**N-Butyrylleucine**

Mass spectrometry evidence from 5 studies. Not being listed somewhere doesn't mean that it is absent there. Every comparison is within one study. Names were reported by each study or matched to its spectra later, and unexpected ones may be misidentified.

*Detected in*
cecal contents (Mus musculus) — 2 studies
cecum (Mus musculus with Escherichia coli) — 1 study
cecum (Mus musculus) — 1 study
colon mucosa (Mus musculus) — 1 study
stomach contents (Mus musculus) — 1 study
proximal small intestine contents (Mus musculus) — 1 study
mid small intestine contents (Mus musculus) — 1 study
distal small intestine contents (Mus musculus) — 1 study
colon contents (Mus musculus) — 1 study
rumen fluid (Ovis aries) — 1 study
feces (microbial community with Homo sapiens) — 1 study